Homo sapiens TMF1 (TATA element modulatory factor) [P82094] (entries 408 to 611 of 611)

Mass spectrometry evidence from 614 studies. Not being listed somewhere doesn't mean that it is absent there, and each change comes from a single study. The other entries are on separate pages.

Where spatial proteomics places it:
- golgi apparatus — Flp-In 293 cells, liver, HEK293 cells, SGBS adipocytes, CFBE41o- cells
- Golgi apparatus, including endosome and lysosome — HCC827 cells, MCF7 cells, NCI-H322 cells, U251 cells

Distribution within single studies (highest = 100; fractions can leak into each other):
- prostate cancer cell lines 100, central nervous system cancer cell lines 84, endometrium cancer cell lines 78, urinary tract cancer cells 69, down to biliary tract cancer cell lines 45
- BT-549 cells 100, HCC1954 cells 70, HCC1937 cells 64, HCC1187 cells 57, down to LCC2 cells 46
- HCC1419 cells 100, BT-20 cells 83, MCF7 cells 64, CAL-51 cells 63, down to MDA-MB-157 cells 40
- HCC1937 cells 100, SUM185PE cells 78, MDA-MB-231 cells 59, BT-549 cells 59, down to HCC2157 cells 28
- foreskin fibroblasts 100, induced pluripotent stem cells 49, embryoid bodies 45
- RKO cells 100, HT-29 cells 60, induced pluripotent stem cells 41
- foreskin fibroblasts 100, embryonic stem cells 53, embryoid bodies 51
- iPSC-derived endothelial cells 100, HUVEC 78, induced pluripotent stem cells 28
- RPE1 cells 100, HEK293T cells 95, HCT116 cells 56, U2OS cells 46
- SNU-387 cells 100, HLE cells 59, SNU-182 cells 50, PH5CH hepatocytes 38, down to Hep3B cells 18
- NCI-H1975 cells 100, A431 cells 55, MCF7 cells 52, SK-MEL-2 cells 51, down to K562 cells 33
- HPAC cells 100, SW1990 cells 40, AsPC-1 cells 35, MIA PaCa-2 cells 31, down to Panc 10.05 cells 12
- SNU-387 cells 100, HLE cells 60, SNU-182 cells 51, PH5CH-LTm cells 44, down to Hep3B cells 18
- fractions of HEK293T cells: REEP5-positive ER membrane vesicles 100, microsomes 65, whole 33

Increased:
- human 22Rv1 prostate cancer cells vs human RWPE-1 benign prostate epithelial cells; 22Rv1 prostate cancer cells vs benign RWPE-1 cells, both in MEM: 1.7-fold (n=3)
- human A375 melanoma cells; CR-1-31-B (10 nM, 36 h) vs DMSO: 1.8-fold (n=4)
- BRAF-inhibitor-resistant human A375R melanoma cells selected with PLX4032 vs human A375 melanoma cells; BRAF-inhibitor-resistant A375R vs parental A375, both DMSO-treated: 1.5-fold (n=4)
- differentiated polarized monolayers of human ARPE-19 cells; LPS (24 h) vs untreated: 1.4-fold (n=3)
- primary human brain microvascular endothelial cells; paraquat (100 µM, 24 h) vs untreated: 5-fold (n=3)
- primary normal human bronchial epithelial cells (NHBE) grown in culture; SARS-CoV-2 infection vs mock, both vehicle-treated: 1.7-fold (n=6)
- human BT-549 breast cancer cells vs human MCF-10A breast epithelial cells; BT-549 triple-negative breast cancer cells vs non-tumorigenic MCF-10A cells: 3-fold (n=9)
- colorectal carcinoma tissue vs colorectal adenoma tissue; colorectal cancer vs adenoma: 4.7-fold (n=30)
- human HEK293 cells; alternative oxidase expression vs none, in COX4I1/COX4I2 knockout cells: 2.1-fold (n=3, technical repeats)
- human HEK293T cells; MARCHF6 knockout vs non-targeting control: 1.4-fold (n=3)
- human HFF-1 foreskin fibroblasts; HCMV infection (72 h) vs mock, in wild-type cells: 1.7-fold (n=4)
- human HFF-1 foreskin fibroblasts; HCMV infection (72 h) vs mock, in ZAP knockout cells: 1.5-fold (n=4)
- proliferative early-passage human IMR90 lung fibroblasts; DMAG-17 (3 days) vs untreated: 1.7-fold (n=3)
- H9 human embryonic stem cells differentiating into induced neurons by NGN2 induction; day 1 vs day 0 of neuronal differentiation: 1.3-fold (n=2)
- day-12 induced neurons derived from human H9 embryonic stem cells; ATG12 knockout vs wild type: 1.6-fold (n=4)
- human H9 embryonic stem cell-derived induced neurons at day 20 of differentiation; ATG12 knockout vs wild type: 1.6-fold (n=4)
- human iPSC-derived endothelial cells vs human induced pluripotent stem cells; iPSC-derived endothelial cells (day 21) vs undifferentiated iPSCs: 3.7-fold (n=3)
- human induced pluripotent stem cells differentiated into keratinocytes in culture; day 17 of differentiation vs day 0: 2.2-fold (n=5)
- human Ff-I01 iPSCs differentiated into hepatocyte-like cells in 2D culture; day 4 of differentiation vs day 0 iPSCs: 1.4-fold (n=2)
- human Ff-I01 iPSCs differentiated into hepatocyte-like cells in 2D culture; day 7 of differentiation vs day 0 iPSCs: 1.9-fold (n=3)
- human Ff-I01 iPSCs differentiated into hepatocyte-like cells in 2D culture; day 9 of differentiation vs day 0 iPSCs: 1.5-fold (n=3)
- human Ff-I01 iPSCs differentiated into hepatocyte-like cells in 2D culture; day 11 of differentiation vs day 0 iPSCs: 2-fold (n=3); this study has 3 more such comparisons
- liver tissue from patients with hepatocellular carcinoma; hepatocellular carcinoma tumor vs adjacent non-tumor tissue: 2.5-fold (n=124)
- human LNCaP prostate cancer cells vs human RWPE-1 benign prostate epithelial cells; LNCaP prostate cancer cells vs benign RWPE-1 cells, both in MEM: 1.8-fold (n=3)
- IL-2 expanded human MAIT cells isolated from blood and cultured; stimulation (anti-CD3/CD28, IL-12, IL-18, 18 h) vs IL-2 only: 1.8-fold (n=4)
- human MCF10A cells; TGF-β1 (10 days) vs untreated: 1.3-fold (n=2)
- human MCF-7 breast cancer cells; FGF2 (24 h) vs control: 9.4-fold (n=3)
- human MCF-7 breast cancer cells; FGF4 (24 h) vs control: 6.2-fold (n=3)
- human MDA-MB-231 breast cancer cells vs human MCF-10A breast epithelial cells; MDA-MB-231 triple-negative breast cancer cells vs non-tumorigenic MCF-10A cells: 5.7-fold (n=9)
- primary human myotubes differentiated in culture from skeletal muscle myoblasts in serum-free medium; day 10 vs day 1 of differentiation, without IGF1: 1.5-fold (n=4)
- primary human myotubes differentiated in culture from skeletal muscle myoblasts in serum-free medium; day 10 vs day 1 of differentiation, with IGF1: 1.8-fold (n=4)
- human pancreatic ductal adenocarcinoma cells; JWJ-01-306 (5 days) vs DMSO: 2-fold (n=3)
- pancreatic cells differentiated in vitro from human embryonic stem cell line HUES8; day 59 duct-like organoids vs day 13 pancreatic progenitors: 1.4-fold (n=3)
- human induced pluripotent stem cell-derived retinal pigment epithelium monolayers; 48 h after enzymatic dissociation vs undissociated monolayer: 1.4-fold (n=3)
- in vitro differentiated human SGBS adipocytes; 10 µM TBBPA vs DMSO (8 days): 2.5-fold (n=4)
- in vitro differentiated human SGBS adipocytes; 10 µM TCBPA vs DMSO (8 days): 1.5-fold (n=4)
- human SH-SY5Y neuroblastoma cells; heterozygous USP7 knockout vs wild type, undifferentiated: 1.9-fold (n=3)
- human SKBR3 cells; 10-fold excess cysteine vs complete medium (24 h): 1.8-fold (n=3)
- human SK-N-BE2 neuroblastoma cells; VZV infection (48 h) vs uninfected: 1.8-fold (n=12)
- human U1 promonocytic cells latently infected with HIV-1; prostratin vs untreated: 1.3-fold (n=3)
- human U-2 OS osteosarcoma cells; CPSF6 knockdown vs non-silencing control, both at 37 °C: 1.7-fold (n=4)
- human VCaP prostate cancer cells after 2 days in hormone-deprived medium; 1 nM R1881 for 14 h vs DMSO: 1.6-fold (n=3)
- human VCaP prostate cancer cells after 2 days in hormone-deprived medium; 1 nM R1881 for 28 h vs DMSO: 1.9-fold (n=3)
- human WERI-RB1 retinoblastoma cells; etoposide-resistant WERI-ETOR vs parental WERI-RB1: 1.6-fold (n=5)

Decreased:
- human ALL-SIL T-cell acute lymphoblastic leukemia cells; triciribine (6 h) vs DMSO (6 h): 1.4-fold (n=4)
- human Calu-3 cells; SARS-CoV-2 infection (24 h) vs mock: 1.3-fold (n=3)
- 10-week cortical organoids differentiated from human induced pluripotent stem cells vs human induced pluripotent stem cells (UCLiOO017-A-1 line); cortical organoids (IDMA medium) vs undifferentiated iPSCs: 1.7-fold (n=3)
- laser-microdissected epithelial cells from human fallopian tube lesions and high-grade serous carcinoma; STIL vs FOXJ1-negative epithelium: 1.5-fold (n=8)
- laser-microdissected epithelial cells from human fallopian tube lesions and high-grade serous carcinoma; invasive carcinoma vs FOXJ1-negative epithelium: 1.6-fold (n=6)
- human foreskin fibroblast line hFF; SBDS siRNA vs AllStars control siRNA, 2 days: 1.5-fold (n=3)
- human HEK293 cells; cycloheximide (100 µg/ml, 24 h) vs DMSO: 1.5-fold (n=3)
- hepatic progenitor cells (day 9 of differentiation) derived from human embryonic stem cells; HNF4A DNA-binding domain deletion vs wild type, at day 9: 3.2-fold (n=4)
- human HT-1080 cells; PSTK knockout vs wild type, both treated with BSO: 1.9-fold (n=5)
- proliferative early-passage human IMR90 lung fibroblasts; Inflachromene (5 days) vs untreated: 1.6-fold (n=3)
- H9 human embryonic stem cells differentiating into induced neurons by NGN2 induction; day 4 vs day 0 of neuronal differentiation: 1.5-fold (n=2)
- H9 human embryonic stem cells differentiating into induced neurons by NGN2 induction; day 6 vs day 0 of neuronal differentiation: 1.5-fold (n=2)
- H9 human embryonic stem cells differentiating into induced neurons by NGN2 induction; day 10 vs day 0 of neuronal differentiation: 1.3-fold (n=2)
- H9 human embryonic stem cells differentiating into induced neurons by NGN2 induction; day 12 vs day 0 of neuronal differentiation: 1.5-fold (n=2)
- human iPSC-derived cells carrying doxycycline-inducible NGN2, cultured feeder-free; day 7 of neuronal induction vs undifferentiated iPSCs: 2.3-fold (n=3)
- human iPSC-derived cells carrying doxycycline-inducible NGN2, cultured feeder-free; day 14 of neuronal induction vs undifferentiated iPSCs: 3.7-fold (n=3)
- human induced pluripotent stem cells 201B7 vs human dermal fibroblasts HDF1388 in culture; iPSC 201B7 vs parental dermal fibroblasts: 1.9-fold (n=3)
- human KOLF2.1J iPSCs differentiated into neurons in culture; day 3 of neuronal differentiation vs undifferentiated iPSCs: 1.6-fold (n=5)
- human KOLF2.1J iPSCs differentiated into neurons in culture; day 7 of neuronal differentiation vs undifferentiated iPSCs: 3.7-fold (n=5)
- human KOLF2.1J iPSCs differentiated into neurons in culture; day 10 of neuronal differentiation vs undifferentiated iPSCs: 3.5-fold (n=5)
- human KOLF2.1J iPSCs differentiated into neurons in culture; day 14 of neuronal differentiation vs undifferentiated iPSCs: 4.7-fold (n=5); this study has 2 more such comparisons
- immortalized human KM155C25 skeletal muscle satellite cells; differentiation day 1 (24 h) vs proliferating myoblasts (day -1): 1.5-fold (n=3)
- human MDA-MB-231 breast cancer cells; CD44 siRNA knockdown vs control: 1.7-fold (n=3)
- human MDA-MB-231 breast cancer cells; actinomycin D (18 h) vs untreated: 2-fold (n=5)
- human MDA-MB-231 triple-negative breast cancer cells; TR-57 (150 nM, 48 h) vs DMSO vehicle: 1.7-fold (n=11)
- human mesenchymal stem cells during induced adipogenic differentiation; day 2 vs day 0 of adipogenic induction, no inhibitor: 1.5-fold (n=3)
- human MOLM-14 acute myeloid leukemia cells; 100 nM crenolanib vs DMSO control: 1.5-fold (n=3)
- human MOLM-14 acute myeloid leukemia cells; crenolanib plus HPI-1 combination vs DMSO control: 1.4-fold (n=3)
- human ReNcell neural stem cells differentiated into neurons; day 3 vs day 0 of neuronal induction, 2D culture: 1.5-fold (n=2)
- human ReNcell neural stem cells differentiated into neurons; day 8 vs day 0 of neuronal induction, 2D culture: 1.6-fold (n=2)
- human ReNcell neural stem cells differentiated into neurons; day 18 vs day 0 of neuronal induction, 2D culture: 1.7-fold (n=2)
- human ReNcell neural stem cells differentiated into neurons; day 3 vs day 0 of neuronal induction, 3D culture: 1.6-fold (n=2); this study has 2 more such comparisons
- human SH-SY5Y neuroblastoma cells; differentiation for 10 days vs undifferentiated, wild type: 1.7-fold (n=3)
- human SKOV3 ovarian cancer cells; PIK3R2 siRNA vs nonspecific siRNA: 1.6-fold (n=3)
- PMA-differentiated human THP-1 macrophages; MVA infection (12 h) vs mock-infected (12 h): 1.4-fold (n=2)
- PMA-differentiated human THP-1 macrophages; MVA infection with cytosine arabinoside (12 h) vs mock-infected (12 h): 1.5-fold (n=2)
- human U251 glioblastoma cells under continuous temozolomide treatment; temozolomide for 3 days vs untreated: 1.6-fold (n=5)
- human U937 promonocytic cells; DON vs untreated: 1.4-fold (n=3)
- human U937 promonocytic cells; DON plus prostratin vs untreated: 1.6-fold (n=3)
- human WI-38 fibroblast cells; aging vs control: 1.8-fold

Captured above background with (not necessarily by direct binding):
- streptavidin pull-downs of biotinylated proteins from human cells expressing TurboID constructs; TurboID-KCNK3 pull-down vs YFP or empty-vector control: 9.3-fold (n=4)
- streptavidin pull-downs of biotinylated proteins from human cells expressing APEX constructs; APEX-KCNK3 pull-down vs YFP or empty-vector control: quantified only in APEX-KCNK3 (n=3)
- streptavidin pull-downs from human cells expressing miniTurbo-OPTN-GFP; biotin labeling vs no biotin, both after bafilomycin A1 pretreatment: 79-fold (n=4)
- anti-HA pull-downs from human cultured cells arrested in mitosis with nocodazole and treated with BI-2536; PLK1-3HA pull-down vs control pull-down: 28-fold (n=6)
- lysosome immunoprecipitates (LysoIP, HA-tagged) from patient-derived glioblastoma stem-like cells vs FLAG-tag control immunoprecipitates from patient-derived glioblastoma stem-like cells; HA lysosome IP vs FLAG control IP, both DMSO-treated: quantified only in HA DMSO (n=4)
- lysosome immunoprecipitates (LysoIP, HA-tagged) from patient-derived glioblastoma stem-like cells vs FLAG-tag control immunoprecipitates from patient-derived glioblastoma stem-like cells; HA lysosome IP vs FLAG control IP, both mepazine-treated: quantified only in HA mepazine (n=4)
- GFP-Trap pull-downs from doxycycline-induced human Flp-In T-REx 293 cells; GFP-FIP200 pull-down vs GFP alone, complete medium: 66-fold (n=3)
- streptavidin pull-downs of biotinylated proteins from human Flp-In T-REx HEK293 cells; TurboID-TTC5 pull-down vs untagged cells, both DMSO: 2.5-fold (n=2)
- streptavidin pull-downs from human HEK293T cells transiently expressing BirA* fusion proteins; BirA*-LSD1 pull-down vs BirA*-NLS: 5.1-fold (n=3)
- streptavidin pull-downs from human HEK293T cells transiently expressing BirA* fusion proteins; HDAC1-BirA* pull-down vs BirA*-NLS: 2.5-fold (n=3)
- streptavidin pull-downs from human HEK293T cells transiently expressing BirA* fusion proteins; BirA*-CoREST1 pull-down vs BirA*-NLS: 2.3-fold (n=3)
- streptavidin pull-downs from human HEK293T cells transiently expressing BirA* fusion proteins; BirA*-PHF21A pull-down vs BirA*-NLS: 90-fold (n=3)
- human 293T cells expressing APEX2 alone or APEX2-tagged ER exit site components; APEX2-SEC31A vs APEX2 alone, in TECPR2 mutant cells: quantified only in MUT SEC31A (n=4)
- lysosome immunoprecipitations from human 293T cells expressing tagged TMEM192; TMEM192-3xHA vs TMEM192-2xFLAG IP, in parental cells: 8.9-fold (n=4)
- lysosome immunoprecipitations from human 293T cells expressing tagged TMEM192; TMEM192-3xHA vs TMEM192-2xFLAG IP, in TECPR2 mutant cells: 5.4-fold (n=4)
- anti-HSP27 immunoprecipitations from human LNCaP prostate cancer cells; HSP27 immunoprecipitation vs beads-only control: quantified only in HSP27 IP (n=3)
- streptavidin pull-downs of biotinylated proteins from human MRC-5/hTERT lung fibroblasts expressing TurboID fusions; IFNAR1-TurboID vs Lyn11-GFP-TurboID, no IFN-α2: 18-fold (n=2)
- streptavidin pull-downs of biotinylated proteins from human MRC-5/hTERT lung fibroblasts expressing TurboID fusions; IFNAR1-TurboID vs Lyn11-GFP-TurboID, both with IFN-α2 for 20 min: 32-fold (n=3)
- streptavidin pull-downs of biotinylated proteins from human MRC-5/hTERT lung fibroblasts expressing TurboID fusions; IFNAR1-TurboID vs Lyn11-GFP-TurboID, both with IFN-α2 for 60 min: 5.7-fold (n=3)
- streptavidin pull-downs of biotinylated proteins from human MRC-5/hTERT lung fibroblasts expressing TurboID fusions; TYK2-TurboID vs TurboID-GFP-NES, both with IFN-α2 for 120 min: 4.5-fold (n=3)
- streptavidin pull-downs from human RPMI8226 cells expressing TurboID-CSN5; TurboID-CSN5 with biotin vs without biotin: 2.4-fold (n=3)
- streptavidin pull-downs from VPS37A knockout human U-2 OS cells expressing FLAG-APEX2, starved for 90 min; APEX2-LC3B pull-down vs APEX2 alone: 21-fold (n=3)
- APEX2 proximity-labelling streptavidin pull-downs from human U2OS Flp-In T-REx cells expressing mitochondria-anchored FRB-FIS1; APEX2-ULK1-K46I vs APEX2 alone, both tethered to mitochondria: 3.4-fold (n=3)
- streptavidin pull-downs of biotinylated proteins from human umbilical vein endothelial cells (HUVEC); Rab27a-APEX2 pull-down vs NES-APEX2 pull-down: 3.9-fold (n=3)
- streptavidin pull-downs of biotinylated proteins from human umbilical vein endothelial cells (HUVEC); Rab3b-APEX2 pull-down vs NES-APEX2 pull-down: 7.7-fold (n=3)

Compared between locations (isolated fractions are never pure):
- Homo sapiens A549 cells; late vs early endosomes, infected without amphotericin B: 4.8-fold lower (n=3)
- Homo sapiens CD4+ T cells; membrane/organelle fraction vs cytosol, resting cells: 3.4-fold higher (n=3)
- laser-microdissected epithelial cells from human fallopian tube lesions and high-grade serous carcinoma; FOXJ1-positive vs FOXJ1-negative epithelium: 1.5-fold higher (n=25)
- Homo sapiens; fibroblasts vs iPSCs: 2.1-fold higher (n=3)
- Homo sapiens; foreskin fibroblasts vs H9 embryonic stem cells: 1.9-fold higher (n=3)
- Homo sapiens; foreskin fibroblasts vs HS980 embryonic stem cells: 1.6-fold higher (n=3)
- human HEK293T cells expressing cleavable epitope-tagged REEP5; microsomes vs cell lysate: 1.9-fold higher (n=3)
- Homo sapiens; hepatic stellate cells vs hepatocytes: 5-fold higher (n=3)
- Homo sapiens; HepG2 cells vs PH5CH hepatocytes: 1.6-fold lower (n=3)
- Homo sapiens; HT-29 cells vs iPSCs: 1.5-fold higher (n=3)
- Homo sapiens; HUVECs vs iPSCs: 2.7-fold higher (n=3)
- extracellular vesicles from conditioned medium of human Jurkat cells; 100,000 g pellet vs 10,000 g pellet: 1.9-fold lower (n=3)
- Homo sapiens; liver sinusoidal endothelial cells vs hepatocytes: 3.5-fold higher (n=3)
- Homo sapiens; RKO cells vs iPSCs: 2.5-fold higher (n=3)

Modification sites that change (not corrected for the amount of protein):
- K83 GlyGly(K) remnant of ubiquitin and ISG15 conjugation (P82094): lipid droplets isolated from oleic acid-treated, Mycobacterium tuberculosis-infected human THP-1 macrophages; ISG15 knockdown vs control: quantified only in Control (n=3)
- S102 phosphorylation (P82094): human hepatocellular carcinoma cells, phosphopeptide-enriched; glucagon vs vehicle: quantified only in glucagon (n=4)
- S112 phosphorylation (P82094): human A549 cells; HBSS starvation (1 h) vs fed DMEM: 2-fold lower (n=6)
- S112 phosphorylation (P82094): human cardiac myocytes (HCM) in culture; 10% serum (10 min) vs untreated: 6-fold lower (n=4)
- S112 phosphorylation (P82094): human HaCaT cells; 10% serum (10 min) vs untreated: 1.9-fold lower (n=4)
- S112 phosphorylation (P82094): human PANC-1 pancreatic carcinoma cells; vvDD-IL2 vaccinia virus infection vs mock: 1.4-fold higher (n=4)
- S112 phosphorylation (P82094): human pluripotent stem cells differentiating into cerebral organoids; 4 days vs 0 min of differentiation: 1.8-fold lower (n=4)
- S160 phosphorylation (P82094): human cardiac myocytes (HCM) in culture; 10% serum (10 min) vs untreated: 2.1-fold lower (n=4)
- S170 phosphorylation (P82094): human cardiac myocytes (HCM) in culture; 10% serum (10 min) vs untreated: 4.8-fold lower (n=4)
- S170 phosphorylation (P82094): human DLD-1 cells; 10% serum (10 min) vs untreated: 51-fold lower (n=4)
- S199 phosphorylation (P82094): human MM.1S multiple myeloma cells; z-VAD-FMK added to carfilzomib vs carfilzomib alone: 2-fold higher (n=3)
- S199 phosphorylation (P82094): human retinal pigment epithelial cells; okadaic acid vs untreated: 5.3-fold higher (n=3)
- S328 phosphorylation (P82094): human RPE-1 retinal pigment epithelial cells; kinase-dead DYRK1A(K188R)-SFB vs wild-type DYRK1A-SFB overexpression: 1.5-fold higher (n=4)
- S333 phosphorylation (P82094): human OVCAR5 ovarian cancer cells; cisplatin for 24 h vs untreated, V5-CT45 cells: 1.6-fold higher (n=4)
- S333 phosphorylation (P82094): human RPE-1 retinal pigment epithelial cells; DYRK1A(WT)-SFB overexpression vs parental: 1.9-fold higher (n=4)
- S333 phosphorylation (P82094): human RPE-1 retinal pigment epithelial cells; kinase-dead DYRK1A(K188R)-SFB vs wild-type DYRK1A-SFB overexpression: 1.6-fold lower (n=4)
- S338 phosphorylation (P82094): human foreskin fibroblast HFF-1 cells; monkeypox virus infection (24 h) vs mock: 1.7-fold higher (n=5)
- S338 phosphorylation (P82094): human OVCAR5 ovarian cancer cells; cisplatin for 24 h vs untreated, V5 control cells: 2-fold higher (n=4)
- S338 phosphorylation (P82094): human OVCAR5 ovarian cancer cells; cisplatin for 24 h vs untreated, V5-CT45 cells: 1.9-fold higher (n=4)
- S340 phosphorylation (P82094): human OVCAR5 ovarian cancer cells; cisplatin for 24 h vs untreated, V5-CT45 cells: 1.9-fold higher (n=4)
- S344 phosphorylation (P82094): human 59M ovarian cancer cells; carboplatin vs untreated, control siRNA: 3.9-fold higher (n=4)
- S344 phosphorylation (P82094): human 59M ovarian cancer cells; CT45 siRNA vs control siRNA, untreated: 3.7-fold higher (n=4)
- S344 phosphorylation (P82094): washed blood platelets from healthy adult volunteers; CRP-XL (10 µg/ml, 5 min) vs resting: 1.6-fold lower (n=5)
- S344 phosphorylation (P82094): human retinal pigment epithelial cells; USP7 inhibitor (2 h) vs untreated: 1.6-fold lower (n=3)
- S344 phosphorylation (P82094): human retinal pigment epithelial cells; USP7 inhibitor (4 h) vs untreated: 2.1-fold lower (n=2)
- S344 phosphorylation (P82094): human retinal pigment epithelial cells; okadaic acid vs untreated: 3.1-fold lower (n=3)
- S344 phosphorylation (P82094): differentiated human SGBS adipocytes at day 12 vs human SGBS preadipocytes; differentiated adipocytes (solvent) vs preadipocytes: 1.6-fold lower (n=4)
- S344 phosphorylation (P82094): human SW-480 colorectal adenocarcinoma cells; LB-100 (4 µM, 12 h) vs untreated: 2.2-fold lower (n=4)
- S363 phosphorylation (P82094): human PANC-1 pancreatic carcinoma cells; vvDD-IL2 vaccinia virus infection vs mock: 1.4-fold lower (n=4)
- S436 phosphorylation (P82094): human PANC-1 pancreatic carcinoma cells; vvDD-IL2 vaccinia virus infection vs mock: 2.2-fold higher (n=4)
- S542 phosphorylation (P82094): human DLD-1 cells; 10% serum (10 min) vs untreated: 6.6-fold higher (n=4)
- S542 phosphorylation (P82094): human RPE1 epithelial cells; DYRK1B-SFB overexpression (doxycycline, 36 h) vs DYRK1B control line: 3.7-fold lower (n=2)
- S72 phosphorylation (P82094): human 59M ovarian cancer cells; CT45 siRNA vs control siRNA, carboplatin: 3-fold higher (n=4)
- S72 phosphorylation (P82094): human BL-2 Burkitt lymphoma cells; 30 min anti-IgM stimulation vs unstimulated, both with DMSO solvent: 1.8-fold higher (n=2)
- S72 phosphorylation (P82094): human cardiac myocytes (HCM) in culture; 10% serum (10 min) vs untreated: 44-fold higher (n=4)
- S72 phosphorylation (P82094): human PANC-1 pancreatic carcinoma cells; vvDD-IL2 vaccinia virus infection vs mock: 1.4-fold higher (n=4)
- S72 phosphorylation (P82094): human retinal pigment epithelial cells; USP7 inhibitor (2 h) vs untreated: 1.4-fold higher (n=3)
- S72 phosphorylation (P82094): human retinal pigment epithelial cells; USP7 inhibitor (4 h) vs untreated: 1.4-fold higher (n=2)
- S72 phosphorylation (P82094): human RPE-1 retinal pigment epithelial cells; kinase-dead DYRK1A(K188R)-SFB vs wild-type DYRK1A-SFB overexpression: 1.5-fold higher (n=4)
- S72 phosphorylation (P82094): human skin-derived mast cells cultured from skin; SCF (8 min) vs untreated: quantified only in SCF 8 min (n=3)
- S72 phosphorylation (P82094): human skin-derived mast cells cultured from skin; SCF (30 min) vs untreated: quantified only in SCF 30 min (n=3)
- S72 phosphorylation (P82094): human skin-derived mast cells cultured from foreskin tissue; SCF (8 min) vs untreated: quantified only in SCF 8 min (n=3)
- S72 phosphorylation (P82094): human skin-derived mast cells cultured from foreskin tissue; SCF (30 min) vs untreated: quantified only in SCF 30 min (n=3)
- S72 and/or S77 phosphorylation (P82094): human iPSC-derived alveolar epithelial type 2 cells carrying doxycycline-inducible KRAS G12D; doxycycline-induced KRAS G12D vs vehicle: 1.3-fold lower (n=4)
- S77 phosphorylation (P82094): human 59M ovarian cancer cells; CT45 siRNA vs control siRNA, carboplatin: 2.7-fold higher (n=4)
- S77 phosphorylation (P82094): human BL-2 Burkitt lymphoma cells; 30 min anti-IgM stimulation vs unstimulated, both with DMSO solvent: 1.9-fold higher (n=2)
- S77 phosphorylation (P82094): human BT-474 cells; 10% serum (10 min) vs untreated: 3.5-fold higher (n=4)
- S77 phosphorylation (P82094): human cardiac myocytes (HCM) in culture; 10% serum (10 min) vs untreated: 2.2-fold higher (n=4)
- S77 phosphorylation (P82094): human D425 medulloblastoma cells; bFGF (50 ng/ml, 5 min) vs PBS, both with DMSO pretreatment: 1.4-fold higher (n=3)
- S77 phosphorylation (P82094): human D425 medulloblastoma cells; bFGF (50 ng/ml, 5 min) vs PBS, both with Prostetin pretreatment: 1.5-fold higher (n=3)
- S77 phosphorylation (P82094): human DLD-1 cells; 10% serum (10 min) vs untreated: 2.8-fold higher (n=4)
- S77 phosphorylation (P82094): human NCI-H358 lung cancer cells; MRTX1257 (24 h) vs DMSO: 1.3-fold lower (n=4)
- S77 phosphorylation (P82094): human HaCaT cells; 10% serum (10 min) vs untreated: 4.3-fold higher (n=4)
- S77 phosphorylation (P82094): human HepG2 cells; 10% serum (10 min) vs untreated: 4.5-fold higher (n=4)
- S77 phosphorylation (P82094): human ML-1 cells; 10% serum (10 min) vs untreated: 2.4-fold higher (n=4)
- S77 phosphorylation (P82094): human OVCAR5 ovarian cancer cells; cisplatin for 24 h vs untreated, V5-CT45 cells: 2-fold higher (n=4)
- S77 phosphorylation (P82094): human WM239a melanoma cells stably expressing BRAF V600E; trametinib (1 µM, 2 h) vs DMSO: 6.5-fold lower (n=4)
- S928 phosphorylation (P82094): human A549 cells; HBSS starvation (1 h) vs fed DMEM: 1.8-fold higher (n=6)
- S933 phosphorylation (P82094): human PANC-1 pancreatic carcinoma cells; vvDD-IL2 vaccinia virus infection vs mock: 1.6-fold lower (n=4)
- T364 phosphorylation (P82094): human MIA PaCa-2 pancreatic cancer cells; MRTX1257 (24 h) vs DMSO: 1.5-fold lower (n=4)
- T364 phosphorylation (P82094): human PANC-1 pancreatic carcinoma cells; vvDD-IL2 vaccinia virus infection vs mock: 1.6-fold lower (n=4)
- T364 phosphorylation (P82094): human SW837 colorectal cancer cells; MRTX1257 (72 h) vs DMSO: 1.5-fold lower (n=4)
- T401 phosphorylation (P82094): human cardiac myocytes (HCM) in culture; 10% serum (10 min) vs untreated: 1.6-fold lower (n=4)
- T929 phosphorylation (P82094): human OE19 oesophageal adenocarcinoma cells; lapatinib (24 h) vs DMSO: 2.8-fold lower (n=3)
- T929 phosphorylation (P82094): human SW-480 colorectal adenocarcinoma cells; LB-100 (4 µM, 12 h) vs untreated: 2.6-fold lower (n=4)